**lancl1, Glutathione S-transferase LANCL1 in Danio rerio [Q90ZL2]**

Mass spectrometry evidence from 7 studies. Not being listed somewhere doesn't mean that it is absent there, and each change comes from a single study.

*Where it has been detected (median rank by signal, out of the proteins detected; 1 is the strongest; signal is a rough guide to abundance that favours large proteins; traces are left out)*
  retina; #340 of 1300 (1 study)
  brain; #400 of 800 (1 study)
  gastrointestinal tract; #1200 of 1700 (1 study)
  PAC2 cells; #3100 of 6400 (1 study)
  larva; #3300 of 6000 (1 study)
  larval trunk; #3800 of 6800 (1 study)

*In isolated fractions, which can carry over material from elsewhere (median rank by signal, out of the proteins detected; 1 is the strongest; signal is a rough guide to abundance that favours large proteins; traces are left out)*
  lens, cortex; #340 of 1600 (1 study)
  lens, nucleus; #410 of 1500 (1 study)

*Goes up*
  day 28 (late stationary phase) vs day 4 (early exponential phase) — zebrafish PAC2 embryonic cell line cultured cells — 1.6x (n=3)
  day 18 (early stationary phase) vs day 7 (mid-exponential phase) — zebrafish PAC2 embryonic cell line cultured cells — 1.5x (n=3)